# Homo sapiens GNG5B (Guanine nucleotide-binding protein G(I)/G(S)/G(O) subunit gamma-5B) [A0A804HLA8]

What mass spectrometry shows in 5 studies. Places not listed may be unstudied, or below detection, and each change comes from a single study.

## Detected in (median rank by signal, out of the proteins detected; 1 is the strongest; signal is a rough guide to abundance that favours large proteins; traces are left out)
- mammary xenograft tumor (Homo sapiens with Mus musculus)	rank 3900 of 8100 (1 study)
- placenta barrier model	rank 4700 of 7000 (1 study)

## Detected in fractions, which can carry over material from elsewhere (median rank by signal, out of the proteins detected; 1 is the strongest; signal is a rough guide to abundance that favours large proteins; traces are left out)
- lung, extracellular vesicles	rank 260 of 1800 (1 study)

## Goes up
- MYLIP knockdown vs non-targeting control — lysosomes isolated by Lyso-IP from human K562 CRISPRi cells (total lysosomal extract) — 1.7x (n=3)

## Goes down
- PUM2 siRNA vs non-targeting siRNA — human KGN granulosa tumor cells — 1.6x (n=3)